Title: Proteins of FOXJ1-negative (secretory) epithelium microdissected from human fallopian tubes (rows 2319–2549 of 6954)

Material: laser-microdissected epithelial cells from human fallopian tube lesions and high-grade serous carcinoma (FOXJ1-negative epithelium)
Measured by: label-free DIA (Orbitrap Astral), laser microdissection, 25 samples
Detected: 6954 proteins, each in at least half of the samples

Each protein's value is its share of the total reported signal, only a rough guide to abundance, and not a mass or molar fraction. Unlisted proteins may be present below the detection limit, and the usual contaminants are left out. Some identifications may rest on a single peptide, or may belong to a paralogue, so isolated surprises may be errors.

{"Symbol": "BROX", "Protein name": "BRO1 domain-containing protein BROX", "Share (ppm)": 59, "Detected in": "25/25"}
{"Symbol": "KDSR", "Protein name": "3-ketodihydrosphingosine reductase", "Share (ppm)": 59, "Detected in": "25/25"}
{"Symbol": "PUM1", "Protein name": "Pumilio homolog 1", "Share (ppm)": 59, "Detected in": "25/25"}
{"Symbol": "CWF19L1", "Protein name": "CWF19-like protein 1", "Share (ppm)": 59, "Detected in": "25/25"}
{"Symbol": "DHRS7", "Protein name": "Dehydrogenase/reductase SDR family member 7", "Share (ppm)": 59, "Detected in": "25/25"}
{"Symbol": "CIC", "Protein name": "Protein capicua homolog", "Share (ppm)": 59, "Detected in": "25/25"}
{"Symbol": "MAD2L1", "Protein name": "Mitotic spindle assembly checkpoint protein MAD2A", "Share (ppm)": 59, "Detected in": "25/25"}
{"Symbol": "BRI3BP", "Protein name": "BRI3-binding protein", "Share (ppm)": 59, "Detected in": "25/25"}
{"Symbol": "SNX18", "Protein name": "Sorting nexin-18", "Share (ppm)": 59, "Detected in": "25/25"}
{"Symbol": "MCEE", "Protein name": "Methylmalonyl-CoA epimerase, mitochondrial", "Share (ppm)": 59, "Detected in": "25/25"}
{"Symbol": "HLA-B", "Protein name": "HLA class I histocompatibility antigen, B alpha chain", "Share (ppm)": 59, "Detected in": "24/25"}
{"Symbol": "NFKB1", "Protein name": "Nuclear factor NF-kappa-B p105 subunit", "Share (ppm)": 59, "Detected in": "25/25"}
{"Symbol": "NAA25", "Protein name": "N-alpha-acetyltransferase 25, NatB auxiliary subunit", "Share (ppm)": 59, "Detected in": "25/25"}
{"Symbol": "EML3", "Protein name": "Echinoderm microtubule-associated protein-like 3", "Share (ppm)": 59, "Detected in": "25/25"}
{"Symbol": "PM20D2", "Protein name": "Xaa-Arg dipeptidase", "Share (ppm)": 59, "Detected in": "25/25"}
{"Symbol": "CLYBL", "Protein name": "Citramalyl-CoA lyase, mitochondrial", "Share (ppm)": 59, "Detected in": "24/25"}
{"Symbol": "PUDP", "Protein name": "Pseudouridine-5'-phosphatase", "Share (ppm)": 59, "Detected in": "25/25"}
{"Symbol": "VANGL1", "Protein name": "Vang-like protein 1", "Share (ppm)": 59, "Detected in": "25/25"}
{"Symbol": "MX1", "Protein name": "Interferon-induced GTP-binding protein Mx1", "Share (ppm)": 59, "Detected in": "23/25"}
{"Symbol": "ASCC2", "Protein name": "Activating signal cointegrator 1 complex subunit 2", "Share (ppm)": 59, "Detected in": "25/25"}
{"Symbol": "RIGI", "Protein name": "Antiviral innate immune response receptor RIG-I", "Share (ppm)": 59, "Detected in": "25/25"}
{"Symbol": "RUFY1", "Protein name": "RUN and FYVE domain-containing protein 1", "Share (ppm)": 58, "Detected in": "25/25"}
{"Symbol": "KDM2A", "Protein name": "Lysine-specific demethylase 2A", "Share (ppm)": 58, "Detected in": "25/25"}
{"Symbol": "RFX1", "Protein name": "MHC class II regulatory factor RFX1", "Share (ppm)": 58, "Detected in": "25/25"}
{"Symbol": "GOT1", "Protein name": "Aspartate aminotransferase, cytoplasmic", "Share (ppm)": 58, "Detected in": "25/25"}
{"Symbol": "PON2", "Protein name": "Serum paraoxonase/arylesterase 2", "Share (ppm)": 58, "Detected in": "25/25"}
{"Symbol": "SYK", "Protein name": "Tyrosine-protein kinase SYK", "Share (ppm)": 58, "Detected in": "25/25"}
{"Symbol": "PPP1R21", "Protein name": "Protein phosphatase 1 regulatory subunit 21", "Share (ppm)": 58, "Detected in": "25/25"}
{"Symbol": "ADAM17", "Protein name": "Disintegrin and metalloproteinase domain-containing protein 17", "Share (ppm)": 58, "Detected in": "25/25"}
{"Symbol": "VPS45", "Protein name": "Vacuolar protein sorting-associated protein 45", "Share (ppm)": 58, "Detected in": "25/25"}
{"Symbol": "NMNAT3", "Protein name": "Nicotinamide/nicotinic acid mononucleotide adenylyltransferase 3", "Share (ppm)": 58, "Detected in": "25/25"}
{"Symbol": "ATAD1", "Protein name": "Outer mitochondrial transmembrane helix translocase", "Share (ppm)": 58, "Detected in": "25/25"}
{"Symbol": "MDC1", "Protein name": "Mediator of DNA damage checkpoint protein 1", "Share (ppm)": 58, "Detected in": "25/25"}
{"Symbol": "RBFOX2", "Protein name": "RNA binding protein fox-1 homolog 2", "Share (ppm)": 58, "Detected in": "24/25"}
{"Symbol": "CLNS1A", "Protein name": "Methylosome subunit pICln", "Share (ppm)": 58, "Detected in": "24/25"}
{"Symbol": "DDA1", "Protein name": "DET1- and DDB1-associated protein 1", "Share (ppm)": 58, "Detected in": "25/25"}
{"Symbol": "MTHFD2", "Protein name": "Bifunctional methylenetetrahydrofolate dehydrogenase/cyclohydrolase, mitochondrial", "Share (ppm)": 58, "Detected in": "23/25"}
{"Symbol": "DAP", "Protein name": "Death-associated protein 1", "Share (ppm)": 58, "Detected in": "25/25"}
{"Symbol": "DNAJC7", "Protein name": "DnaJ homolog subfamily C member 7", "Share (ppm)": 58, "Detected in": "25/25"}
{"Symbol": "CXADR", "Protein name": "Coxsackievirus and adenovirus receptor", "Share (ppm)": 58, "Detected in": "25/25"}
{"Symbol": "OPLAH", "Protein name": "5-oxoprolinase", "Share (ppm)": 58, "Detected in": "25/25"}
{"Symbol": "NAT1", "Protein name": "Arylamine N-acetyltransferase 1", "Share (ppm)": 58, "Detected in": "25/25"}
{"Symbol": "UBA6", "Protein name": "Ubiquitin-like modifier-activating enzyme 6", "Share (ppm)": 58, "Detected in": "25/25"}
{"Symbol": "PTPRM", "Protein name": "Receptor-type tyrosine-protein phosphatase mu", "Share (ppm)": 58, "Detected in": "25/25"}
{"Symbol": "ARHGAP26", "Protein name": "Rho GTPase-activating protein 26", "Share (ppm)": 58, "Detected in": "25/25"}
{"Symbol": "POMGNT2", "Protein name": "Protein O-linked-mannose beta-1,4-N-acetylglucosaminyltransferase 2", "Share (ppm)": 58, "Detected in": "25/25"}
{"Symbol": "PANK4", "Protein name": "4'-phosphopantetheine phosphatase", "Share (ppm)": 58, "Detected in": "25/25"}
{"Symbol": "PRPF38B", "Protein name": "Pre-mRNA-splicing factor 38B", "Share (ppm)": 58, "Detected in": "25/25"}
{"Symbol": "ARHGEF37", "Protein name": "Rho guanine nucleotide exchange factor 37", "Share (ppm)": 58, "Detected in": "25/25"}
{"Symbol": "RBM42", "Protein name": "RNA-binding protein 42", "Share (ppm)": 58, "Detected in": "25/25"}
{"Symbol": "MRPL50", "Protein name": "Large ribosomal subunit protein mL50", "Share (ppm)": 58, "Detected in": "25/25"}
{"Symbol": "RER1", "Protein name": "Protein RER1", "Share (ppm)": 58, "Detected in": "25/25"}
{"Symbol": "PUM3", "Protein name": "Pumilio homolog 3", "Share (ppm)": 57, "Detected in": "25/25"}
{"Symbol": "MIA3", "Protein name": "Transport and Golgi organization protein 1 homolog", "Share (ppm)": 57, "Detected in": "25/25"}
{"Symbol": "USP8", "Protein name": "Ubiquitin carboxyl-terminal hydrolase 8", "Share (ppm)": 57, "Detected in": "25/25"}
{"Symbol": "HERC4", "Protein name": "Probable E3 ubiquitin-protein ligase HERC4", "Share (ppm)": 57, "Detected in": "25/25"}
{"Symbol": "STK4", "Protein name": "Serine/threonine-protein kinase 4", "Share (ppm)": 57, "Detected in": "25/25"}
{"Symbol": "PLAA", "Protein name": "Phospholipase A-2-activating protein", "Share (ppm)": 57, "Detected in": "25/25"}
{"Symbol": "NELFB", "Protein name": "Negative elongation factor B", "Share (ppm)": 57, "Detected in": "25/25"}
{"Symbol": "MRPL49", "Protein name": "Large ribosomal subunit protein mL49", "Share (ppm)": 57, "Detected in": "25/25"}
{"Symbol": "SLC34A2", "Protein name": "Sodium-dependent phosphate transport protein 2B", "Share (ppm)": 57, "Detected in": "25/25"}
{"Symbol": "UTP20", "Protein name": "Small subunit processome component 20 homolog", "Share (ppm)": 57, "Detected in": "25/25"}
{"Symbol": "SEPHS2", "Protein name": "Selenide, water dikinase 2", "Share (ppm)": 57, "Detected in": "25/25"}
{"Symbol": "GMPPA", "Protein name": "Mannose-1-phosphate guanylyltransferase regulatory subunit alpha", "Share (ppm)": 57, "Detected in": "25/25"}
{"Symbol": "S100A4", "Protein name": "Protein S100-A4", "Share (ppm)": 57, "Detected in": "25/25"}
{"Symbol": "ACSF3", "Protein name": "Malonate--CoA ligase ACSF3, mitochondrial", "Share (ppm)": 57, "Detected in": "25/25"}
{"Symbol": "WDR35", "Protein name": "WD repeat-containing protein 35", "Share (ppm)": 57, "Detected in": "25/25"}
{"Symbol": "NUB1", "Protein name": "NEDD8 ultimate buster 1", "Share (ppm)": 57, "Detected in": "25/25"}
{"Symbol": "PALM", "Protein name": "Paralemmin-1", "Share (ppm)": 57, "Detected in": "25/25"}
{"Symbol": "GRK2", "Protein name": "Beta-adrenergic receptor kinase 1", "Share (ppm)": 57, "Detected in": "25/25"}
{"Symbol": "NLN", "Protein name": "Neurolysin, mitochondrial", "Share (ppm)": 57, "Detected in": "25/25"}
{"Symbol": "SRP54", "Protein name": "Signal recognition particle subunit SRP54", "Share (ppm)": 57, "Detected in": "25/25"}
{"Symbol": "FUT8", "Protein name": "Alpha-(1,6)-fucosyltransferase", "Share (ppm)": 57, "Detected in": "25/25"}
{"Symbol": "TANGO2", "Protein name": "Transport and Golgi organization protein 2 homolog", "Share (ppm)": 57, "Detected in": "25/25"}
{"Symbol": "CSTF1", "Protein name": "Cleavage stimulation factor subunit 1", "Share (ppm)": 57, "Detected in": "25/25"}
{"Symbol": "AP3M1", "Protein name": "AP-3 complex subunit mu-1", "Share (ppm)": 57, "Detected in": "25/25"}
{"Symbol": "PPP1R12A", "Protein name": "Protein phosphatase 1 regulatory subunit 12A", "Share (ppm)": 57, "Detected in": "25/25"}
{"Symbol": "RRM2B", "Protein name": "Ribonucleoside-diphosphate reductase subunit M2 B", "Share (ppm)": 57, "Detected in": "25/25"}
{"Symbol": "HCLS1", "Protein name": "Hematopoietic lineage cell-specific protein", "Share (ppm)": 56, "Detected in": "25/25"}
{"Symbol": "D2HGDH", "Protein name": "D-2-hydroxyglutarate dehydrogenase, mitochondrial", "Share (ppm)": 56, "Detected in": "25/25"}
{"Symbol": "PPT1", "Protein name": "Palmitoyl-protein thioesterase 1", "Share (ppm)": 56, "Detected in": "25/25"}
{"Symbol": "ATP6V1F", "Protein name": "V-type proton ATPase subunit F", "Share (ppm)": 56, "Detected in": "25/25"}
{"Symbol": "ATP6V1B1", "Protein name": "V-type proton ATPase subunit B, kidney isoform", "Share (ppm)": 56, "Detected in": "25/25"}
{"Symbol": "FAM169A", "Protein name": "Soluble lamin-associated protein of 75 kDa", "Share (ppm)": 56, "Detected in": "25/25"}
{"Symbol": "FHL1", "Protein name": "Four and a half LIM domains protein 1", "Share (ppm)": 56, "Detected in": "25/25"}
{"Symbol": "NOP9", "Protein name": "Nucleolar protein 9", "Share (ppm)": 56, "Detected in": "25/25"}
{"Symbol": "USP40", "Protein name": "Ubiquitin carboxyl-terminal hydrolase 40", "Share (ppm)": 56, "Detected in": "25/25"}
{"Symbol": "PHKG2", "Protein name": "Phosphorylase b kinase gamma catalytic chain, liver/testis isoform", "Share (ppm)": 56, "Detected in": "25/25"}
{"Symbol": "POGZ", "Protein name": "Pogo transposable element with ZNF domain", "Share (ppm)": 56, "Detected in": "25/25"}
{"Symbol": "TOR1A", "Protein name": "Torsin-1A", "Share (ppm)": 56, "Detected in": "25/25"}
{"Symbol": "DAP3", "Protein name": "Small ribosomal subunit protein mS29", "Share (ppm)": 56, "Detected in": "25/25"}
{"Symbol": "IFI35", "Protein name": "Interferon-induced 35 kDa protein", "Share (ppm)": 56, "Detected in": "25/25"}
{"Symbol": "DMAP1", "Protein name": "DNA methyltransferase 1-associated protein 1", "Share (ppm)": 56, "Detected in": "25/25"}
{"Symbol": "ZC3H11A", "Protein name": "Zinc finger CCCH domain-containing protein 11A", "Share (ppm)": 56, "Detected in": "25/25"}
{"Symbol": "NEMF", "Protein name": "Ribosome quality control complex subunit NEMF", "Share (ppm)": 56, "Detected in": "25/25"}
{"Symbol": "LCMT1", "Protein name": "Leucine carboxyl methyltransferase 1", "Share (ppm)": 56, "Detected in": "25/25"}
{"Symbol": "PUS7", "Protein name": "Pseudouridylate synthase 7 homolog", "Share (ppm)": 56, "Detected in": "25/25"}
{"Symbol": "CPD", "Protein name": "Carboxypeptidase D", "Share (ppm)": 56, "Detected in": "25/25"}
{"Symbol": "BCL7C", "Protein name": "B-cell CLL/lymphoma 7 protein family member C", "Share (ppm)": 56, "Detected in": "25/25"}
{"Symbol": "YAP1", "Protein name": "Transcriptional coactivator YAP1", "Share (ppm)": 56, "Detected in": "25/25"}
{"Symbol": "KDM1A", "Protein name": "Lysine-specific histone demethylase 1A", "Share (ppm)": 56, "Detected in": "25/25"}
{"Symbol": "EPS15", "Protein name": "Epidermal growth factor receptor substrate 15", "Share (ppm)": 56, "Detected in": "25/25"}
{"Symbol": "PALS2", "Protein name": "Protein PALS2", "Share (ppm)": 56, "Detected in": "25/25"}
{"Symbol": "CNOT2", "Protein name": "CCR4-NOT transcription complex subunit 2", "Share (ppm)": 56, "Detected in": "25/25"}
{"Symbol": "NAA50", "Protein name": "N-alpha-acetyltransferase 50", "Share (ppm)": 56, "Detected in": "25/25"}
{"Symbol": "VPS37C", "Protein name": "Vacuolar protein sorting-associated protein 37C", "Share (ppm)": 56, "Detected in": "25/25"}
{"Symbol": "DDR1", "Protein name": "Epithelial discoidin domain-containing receptor 1", "Share (ppm)": 56, "Detected in": "25/25"}
{"Symbol": "OXCT1", "Protein name": "Succinyl-CoA:3-ketoacid coenzyme A transferase 1, mitochondrial", "Share (ppm)": 56, "Detected in": "25/25"}
{"Symbol": "ETV6", "Protein name": "Transcription factor ETV6", "Share (ppm)": 56, "Detected in": "25/25"}
{"Symbol": "RHPN2", "Protein name": "Rhophilin-2", "Share (ppm)": 56, "Detected in": "25/25"}
{"Symbol": "PSMD10", "Protein name": "26S proteasome non-ATPase regulatory subunit 10", "Share (ppm)": 56, "Detected in": "25/25"}
{"Symbol": "PQBP1", "Protein name": "Polyglutamine-binding protein 1", "Share (ppm)": 56, "Detected in": "25/25"}
{"Symbol": "TIMM22", "Protein name": "Mitochondrial import inner membrane translocase subunit Tim22", "Share (ppm)": 56, "Detected in": "25/25"}
{"Symbol": "KHDRBS3", "Protein name": "KH domain-containing, RNA-binding, signal transduction-associated protein 3", "Share (ppm)": 56, "Detected in": "23/25"}
{"Symbol": "LBR", "Protein name": "Delta(14)-sterol reductase LBR", "Share (ppm)": 56, "Detected in": "25/25"}
{"Symbol": "UBE2K", "Protein name": "Ubiquitin-conjugating enzyme E2 K", "Share (ppm)": 56, "Detected in": "25/25"}
{"Symbol": "ALAD", "Protein name": "Delta-aminolevulinic acid dehydratase", "Share (ppm)": 56, "Detected in": "25/25"}
{"Symbol": "UTP18", "Protein name": "U3 small nucleolar RNA-associated protein 18 homolog", "Share (ppm)": 56, "Detected in": "25/25"}
{"Symbol": "MFF", "Protein name": "Mitochondrial fission factor", "Share (ppm)": 56, "Detected in": "25/25"}
{"Symbol": "FKBP9", "Protein name": "Peptidyl-prolyl cis-trans isomerase FKBP9", "Share (ppm)": 56, "Detected in": "25/25"}
{"Symbol": "ECI2", "Protein name": "Enoyl-CoA delta isomerase 2", "Share (ppm)": 56, "Detected in": "25/25"}
{"Symbol": "HSP90AB4P", "Protein name": "Putative heat shock protein HSP 90-beta 4", "Share (ppm)": 56, "Detected in": "25/25"}
{"Symbol": "COL21A1", "Protein name": "Collagen alpha-1(XXI) chain", "Share (ppm)": 56, "Detected in": "25/25"}
{"Symbol": "PDS5A", "Protein name": "Sister chromatid cohesion protein PDS5 homolog A", "Share (ppm)": 56, "Detected in": "25/25"}
{"Symbol": "EIF6", "Protein name": "Eukaryotic translation initiation factor 6", "Share (ppm)": 55, "Detected in": "25/25"}
{"Symbol": "GCDH", "Protein name": "Glutaryl-CoA dehydrogenase, mitochondrial", "Share (ppm)": 55, "Detected in": "25/25"}
{"Symbol": "THOP1", "Protein name": "Thimet oligopeptidase", "Share (ppm)": 55, "Detected in": "25/25"}
{"Symbol": "GLB1", "Protein name": "Beta-galactosidase", "Share (ppm)": 55, "Detected in": "25/25"}
{"Symbol": "CBX5", "Protein name": "Chromobox protein homolog 5", "Share (ppm)": 55, "Detected in": "25/25"}
{"Symbol": "GBF1", "Protein name": "Golgi-specific brefeldin A-resistance guanine nucleotide exchange factor 1", "Share (ppm)": 55, "Detected in": "25/25"}
{"Symbol": "COG6", "Protein name": "Conserved oligomeric Golgi complex subunit 6", "Share (ppm)": 55, "Detected in": "25/25"}
{"Symbol": "THY1", "Protein name": "Thy-1 membrane glycoprotein", "Share (ppm)": 55, "Detected in": "25/25"}
{"Symbol": "PHIP", "Protein name": "PH-interacting protein", "Share (ppm)": 55, "Detected in": "25/25"}
{"Symbol": "SNRPGP15/SNRPG", "Protein name": "Putative small nuclear ribonucleoprotein G-like protein 15", "Share (ppm)": 55, "Detected in": "25/25"}
{"Symbol": "IRF2BP1", "Protein name": "Interferon regulatory factor 2-binding protein 1", "Share (ppm)": 55, "Detected in": "25/25"}
{"Symbol": "TRADD", "Protein name": "Tumor necrosis factor receptor type 1-associated DEATH domain protein", "Share (ppm)": 55, "Detected in": "25/25"}
{"Symbol": "NRCAM", "Protein name": "Neuronal cell adhesion molecule", "Share (ppm)": 55, "Detected in": "25/25"}
{"Symbol": "COPS5", "Protein name": "COP9 signalosome complex subunit 5", "Share (ppm)": 55, "Detected in": "25/25"}
{"Symbol": "PIR", "Protein name": "Pirin", "Share (ppm)": 55, "Detected in": "25/25"}
{"Symbol": "CCNK", "Protein name": "Cyclin-K", "Share (ppm)": 55, "Detected in": "23/25"}
{"Symbol": "GTF3C3", "Protein name": "General transcription factor 3C polypeptide 3", "Share (ppm)": 55, "Detected in": "25/25"}
{"Symbol": "SDSL", "Protein name": "Serine dehydratase-like", "Share (ppm)": 55, "Detected in": "24/25"}
{"Symbol": "SERPINA3", "Protein name": "Alpha-1-antichymotrypsin", "Share (ppm)": 55, "Detected in": "25/25"}
{"Symbol": "IFT56", "Protein name": "Intraflagellar transport protein 56", "Share (ppm)": 55, "Detected in": "25/25"}
{"Symbol": "MAIP1", "Protein name": "m-AAA protease-interacting protein 1, mitochondrial", "Share (ppm)": 55, "Detected in": "25/25"}
{"Symbol": "ARSA", "Protein name": "Arylsulfatase A", "Share (ppm)": 55, "Detected in": "25/25"}
{"Symbol": "STAM2", "Protein name": "Signal transducing adapter molecule 2", "Share (ppm)": 55, "Detected in": "25/25"}
{"Symbol": "AKAP1", "Protein name": "A-kinase anchor protein 1, mitochondrial", "Share (ppm)": 55, "Detected in": "25/25"}
{"Symbol": "TAGLN", "Protein name": "Transgelin", "Share (ppm)": 55, "Detected in": "25/25"}
{"Symbol": "SNX6", "Protein name": "Sorting nexin-6", "Share (ppm)": 54, "Detected in": "25/25"}
{"Symbol": "AVPI1", "Protein name": "Arginine vasopressin-induced protein 1", "Share (ppm)": 54, "Detected in": "25/25"}
{"Symbol": "LNPEP", "Protein name": "Leucyl-cystinyl aminopeptidase", "Share (ppm)": 54, "Detected in": "25/25"}
{"Symbol": "CFB", "Protein name": "Complement factor B", "Share (ppm)": 54, "Detected in": "25/25"}
{"Symbol": "RRP1B", "Protein name": "Ribosomal RNA processing protein 1 homolog B", "Share (ppm)": 54, "Detected in": "25/25"}
{"Symbol": "TJP3", "Protein name": "Tight junction protein ZO-3", "Share (ppm)": 54, "Detected in": "25/25"}
{"Symbol": "PTK2", "Protein name": "Focal adhesion kinase 1", "Share (ppm)": 54, "Detected in": "25/25"}
{"Symbol": "PRKRA", "Protein name": "Interferon-inducible double-stranded RNA-dependent protein kinase activator A", "Share (ppm)": 54, "Detected in": "25/25"}
{"Symbol": "MECR", "Protein name": "Enoyl-[acyl-carrier-protein] reductase, mitochondrial", "Share (ppm)": 54, "Detected in": "25/25"}
{"Symbol": "KLC4", "Protein name": "Kinesin light chain 4", "Share (ppm)": 54, "Detected in": "25/25"}
{"Symbol": "EXOSC2", "Protein name": "Exosome complex component RRP4", "Share (ppm)": 54, "Detected in": "25/25"}
{"Symbol": "RPRD2", "Protein name": "Regulation of nuclear pre-mRNA domain-containing protein 2", "Share (ppm)": 54, "Detected in": "25/25"}
{"Symbol": "TGFBI", "Protein name": "Transforming growth factor-beta-induced protein ig-h3", "Share (ppm)": 54, "Detected in": "25/25"}
{"Symbol": "EMC6", "Protein name": "ER membrane protein complex subunit 6", "Share (ppm)": 54, "Detected in": "23/25"}
{"Symbol": "DYNLL1", "Protein name": "Dynein light chain 1, cytoplasmic", "Share (ppm)": 54, "Detected in": "25/25"}
{"Symbol": "ATAD5", "Protein name": "ATPase family AAA domain-containing protein 5", "Share (ppm)": 54, "Detected in": "19/25"}
{"Symbol": "PITPNB", "Protein name": "Phosphatidylinositol transfer protein beta isoform", "Share (ppm)": 54, "Detected in": "25/25"}
{"Symbol": "CXorf38", "Protein name": "Uncharacterized protein CXorf38", "Share (ppm)": 54, "Detected in": "25/25"}
{"Symbol": "PPFIBP2", "Protein name": "Liprin-beta-2", "Share (ppm)": 54, "Detected in": "25/25"}
{"Symbol": "MAPK14", "Protein name": "Mitogen-activated protein kinase 14", "Share (ppm)": 54, "Detected in": "25/25"}
{"Symbol": "RABGGTB", "Protein name": "Geranylgeranyl transferase type-2 subunit beta", "Share (ppm)": 54, "Detected in": "25/25"}
{"Symbol": "EIF4G3", "Protein name": "Eukaryotic translation initiation factor 4 gamma 3", "Share (ppm)": 54, "Detected in": "25/25"}
{"Symbol": "DIS3", "Protein name": "Exosome complex exonuclease RRP44", "Share (ppm)": 54, "Detected in": "25/25"}
{"Symbol": "TMX2", "Protein name": "Thioredoxin-related transmembrane protein 2", "Share (ppm)": 54, "Detected in": "25/25"}
{"Symbol": "TAP2", "Protein name": "Antigen peptide transporter 2", "Share (ppm)": 54, "Detected in": "25/25"}
{"Symbol": "PALLD", "Protein name": "Palladin", "Share (ppm)": 54, "Detected in": "25/25"}
{"Symbol": "EIF5B", "Protein name": "Eukaryotic translation initiation factor 5B", "Share (ppm)": 54, "Detected in": "25/25"}
{"Symbol": "GOLPH3L", "Protein name": "Golgi phosphoprotein 3-like", "Share (ppm)": 54, "Detected in": "25/25"}
{"Symbol": "OXSR1", "Protein name": "Serine/threonine-protein kinase OSR1", "Share (ppm)": 54, "Detected in": "25/25"}
{"Symbol": "DNPH1", "Protein name": "5-hydroxymethyl-dUMP N-hydrolase", "Share (ppm)": 54, "Detected in": "25/25"}
{"Symbol": "KDM5C", "Protein name": "Lysine-specific demethylase 5C", "Share (ppm)": 54, "Detected in": "25/25"}
{"Symbol": "ARID1A", "Protein name": "AT-rich interactive domain-containing protein 1A", "Share (ppm)": 53, "Detected in": "25/25"}
{"Symbol": "PRPF38A", "Protein name": "Pre-mRNA-splicing factor 38A", "Share (ppm)": 53, "Detected in": "25/25"}
{"Symbol": "ANKS1A", "Protein name": "Ankyrin repeat and SAM domain-containing protein 1A", "Share (ppm)": 53, "Detected in": "25/25"}
{"Symbol": "ANK1", "Protein name": "Ankyrin-1", "Share (ppm)": 53, "Detected in": "25/25"}
{"Symbol": "VAV2", "Protein name": "Guanine nucleotide exchange factor VAV2", "Share (ppm)": 53, "Detected in": "25/25"}
{"Symbol": "GRB2", "Protein name": "Growth factor receptor-bound protein 2", "Share (ppm)": 53, "Detected in": "25/25"}
{"Symbol": "NUDCD3", "Protein name": "NudC domain-containing protein 3", "Share (ppm)": 53, "Detected in": "25/25"}
{"Symbol": "DHX30", "Protein name": "ATP-dependent RNA helicase DHX30", "Share (ppm)": 53, "Detected in": "25/25"}
{"Symbol": "EP400", "Protein name": "E1A-binding protein p400", "Share (ppm)": 53, "Detected in": "25/25"}
{"Symbol": "DDX60", "Protein name": "Probable ATP-dependent RNA helicase DDX60", "Share (ppm)": 53, "Detected in": "25/25"}
{"Symbol": "PTPRC", "Protein name": "Receptor-type tyrosine-protein phosphatase C", "Share (ppm)": 53, "Detected in": "25/25"}
{"Symbol": "SH3PXD2B", "Protein name": "SH3 and PX domain-containing protein 2B", "Share (ppm)": 53, "Detected in": "25/25"}
{"Symbol": "MOV10", "Protein name": "Helicase MOV-10", "Share (ppm)": 53, "Detected in": "25/25"}
{"Symbol": "KMT2D", "Protein name": "Histone-lysine N-methyltransferase 2D", "Share (ppm)": 53, "Detected in": "25/25"}
{"Symbol": "MDM1", "Protein name": "Nuclear protein MDM1", "Share (ppm)": 53, "Detected in": "25/25"}
{"Symbol": "METAP1", "Protein name": "Methionine aminopeptidase 1", "Share (ppm)": 53, "Detected in": "25/25"}
{"Symbol": "NDUFA12", "Protein name": "NADH dehydrogenase [ubiquinone] 1 alpha subcomplex subunit 12", "Share (ppm)": 53, "Detected in": "25/25"}
{"Symbol": "NDUFB11", "Protein name": "NADH dehydrogenase [ubiquinone] 1 beta subcomplex subunit 11, mitochondrial", "Share (ppm)": 53, "Detected in": "25/25"}
{"Symbol": "RABGGTA", "Protein name": "Geranylgeranyl transferase type-2 subunit alpha", "Share (ppm)": 53, "Detected in": "25/25"}
{"Symbol": "ADGB", "Protein name": "Androglobin", "Share (ppm)": 53, "Detected in": "22/25"}
{"Symbol": "MRPL21", "Protein name": "Large ribosomal subunit protein bL21m", "Share (ppm)": 53, "Detected in": "25/25"}
{"Symbol": "NFU1", "Protein name": "NFU1 iron-sulfur cluster scaffold homolog, mitochondrial", "Share (ppm)": 53, "Detected in": "25/25"}
{"Symbol": "EEA1", "Protein name": "Early endosome antigen 1", "Share (ppm)": 53, "Detected in": "25/25"}
{"Symbol": "SETD3", "Protein name": "Actin-histidine N-methyltransferase", "Share (ppm)": 53, "Detected in": "25/25"}
{"Symbol": "EXOC2", "Protein name": "Exocyst complex component 2", "Share (ppm)": 53, "Detected in": "25/25"}
{"Symbol": "MAPRE3", "Protein name": "Microtubule-associated protein RP/EB family member 3", "Share (ppm)": 53, "Detected in": "24/25"}
{"Symbol": "CORO7", "Protein name": "Coronin-7", "Share (ppm)": 53, "Detected in": "25/25"}
{"Symbol": "SRM", "Protein name": "Spermidine synthase", "Share (ppm)": 53, "Detected in": "25/25"}
{"Symbol": "PKN1", "Protein name": "Serine/threonine-protein kinase N1", "Share (ppm)": 53, "Detected in": "25/25"}
{"Symbol": "GFM2", "Protein name": "Ribosome-releasing factor 2, mitochondrial", "Share (ppm)": 53, "Detected in": "25/25"}
{"Symbol": "CHMP4A", "Protein name": "Charged multivesicular body protein 4a", "Share (ppm)": 53, "Detected in": "25/25"}
{"Symbol": "INPPL1", "Protein name": "Phosphatidylinositol 3,4,5-trisphosphate 5-phosphatase 2", "Share (ppm)": 53, "Detected in": "25/25"}
{"Symbol": "RPL7L1", "Protein name": "Ribosomal protein uL30-like", "Share (ppm)": 53, "Detected in": "25/25"}
{"Symbol": "TOM1", "Protein name": "Target of Myb1 membrane trafficking protein", "Share (ppm)": 53, "Detected in": "25/25"}
{"Symbol": "NGLY1", "Protein name": "Peptide-N(4)-(N-acetyl-beta-glucosaminyl)asparagine amidase", "Share (ppm)": 53, "Detected in": "25/25"}
{"Symbol": "PTGR1", "Protein name": "Prostaglandin reductase 1", "Share (ppm)": 53, "Detected in": "25/25"}
{"Symbol": "CYP51A1", "Protein name": "Lanosterol 14-alpha demethylase", "Share (ppm)": 53, "Detected in": "25/25"}
{"Symbol": "SLC25A10", "Protein name": "Mitochondrial dicarboxylate carrier", "Share (ppm)": 53, "Detected in": "25/25"}
{"Symbol": "IQGAP2", "Protein name": "Ras GTPase-activating-like protein IQGAP2", "Share (ppm)": 53, "Detected in": "25/25"}
{"Symbol": "TSFM", "Protein name": "Elongation factor Ts, mitochondrial", "Share (ppm)": 53, "Detected in": "25/25"}
{"Symbol": "CHMP3", "Protein name": "Charged multivesicular body protein 3", "Share (ppm)": 53, "Detected in": "25/25"}
{"Symbol": "SH3GLB1", "Protein name": "Endophilin-B1", "Share (ppm)": 53, "Detected in": "25/25"}
{"Symbol": "NCBP3", "Protein name": "Nuclear cap-binding protein subunit 3", "Share (ppm)": 52, "Detected in": "25/25"}
{"Symbol": "RABEP2", "Protein name": "Rab GTPase-binding effector protein 2", "Share (ppm)": 52, "Detected in": "25/25"}
{"Symbol": "ATM", "Protein name": "Serine-protein kinase ATM", "Share (ppm)": 52, "Detected in": "25/25"}
{"Symbol": "FRAT2", "Protein name": "GSK-3-binding protein FRAT2", "Share (ppm)": 52, "Detected in": "19/25"}
{"Symbol": "IFT88", "Protein name": "Intraflagellar transport protein 88 homolog", "Share (ppm)": 52, "Detected in": "25/25"}
{"Symbol": "HSPBP1", "Protein name": "Hsp70-binding protein 1", "Share (ppm)": 52, "Detected in": "25/25"}
{"Symbol": "AP3D1", "Protein name": "AP-3 complex subunit delta-1", "Share (ppm)": 52, "Detected in": "25/25"}
{"Symbol": "USP43", "Protein name": "Ubiquitin carboxyl-terminal hydrolase 43", "Share (ppm)": 52, "Detected in": "24/25"}
{"Symbol": "SPOUT1", "Protein name": "28S rRNA (uridine-N(3))-methyltransferase", "Share (ppm)": 52, "Detected in": "24/25"}